2,4-Diaminobutyric acid

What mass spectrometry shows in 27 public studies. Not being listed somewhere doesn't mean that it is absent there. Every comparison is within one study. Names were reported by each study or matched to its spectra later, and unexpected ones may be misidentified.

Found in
blood plasma (Homo sapiens)	4 studies
liver (Mus musculus)	3 studies
feces (Homo sapiens)	2 studies
cultured cells (Acinetobacter johnsonii)	1 study
cultured cells (Acinetobacter radioresistens)	1 study
duodenum (Canis lupus familiaris)	1 study
ileum (Canis lupus familiaris)	1 study
colon (Canis lupus familiaris)	1 study
rectum (Canis lupus familiaris)	1 study
feces (Felis catus)	1 study
latex (Hevea brasiliensis)	1 study
liver (Homo sapiens)	1 study
xenograft tumor (Homo sapiens with Mus musculus)	1 study
blood plasma (Mirounga angustirostris)	1 study
feces (Mus musculus with Clostridia)	1 study
kidney (Mus musculus)	1 study
feces (Mus musculus)	1 study
cecal contents (Mus musculus)	1 study
blood plasma (Mus musculus)	1 study
blood serum (Mus musculus)	1 study
feces (Sus scrofa)	1 study
feces (Sus scrofa with Escherichia coli)	1 study
gut (microbial community with Mus musculus)	1 study
cecal contents (microbial community with Mus musculus)	1 study
feces (microbial community with Canis lupus familiaris)	1 study

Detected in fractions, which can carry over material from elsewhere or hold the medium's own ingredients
cultured cells, culture medium (Acinetobacter johnsonii)	1 study
cultured cells, culture medium (Acinetobacter radioresistens)	1 study

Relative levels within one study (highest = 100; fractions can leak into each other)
Canis lupus familiaris: duodenum 100, ileum 84, rectum 42, colon 20

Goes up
feces of germ-free C57BL/6 mice; Clostridia consortium colonization vs germ-free: quantified only in Clostridia (n=4)

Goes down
feces of healthy adult domestic shorthair cats; clindamycin with placebo (days 26-28) vs baseline: 6.3× (n=8)
feces of healthy adult domestic shorthair cats; clindamycin with synbiotic (days 26-28) vs baseline: 3.9× (n=8)
feces of healthy adult domestic shorthair research cats; clindamycin with placebo (end of 21-day treatment) vs baseline: 6.1× (n=4)
feces of healthy adult domestic shorthair research cats; clindamycin with synbiotic (end of 21-day treatment) vs baseline: 4.3× (n=7)
human HCT-116 colorectal cancer cells, aqueous-phase metabolite extract; anoxia (0.1% O2) vs normoxia (21% O2): 1.6× (n=10)
human HCT-116 colorectal cancer cells, aqueous-phase metabolite extract; anoxia (0.1% O2) vs hypoxia (2% O2): 2× (n=10)
liver of mice; chronic 5% CCl4 vs olive oil control: 1.8× (n=6)
liver of mice; chronic 10% CCl4 vs olive oil control: 1.9× (n=6)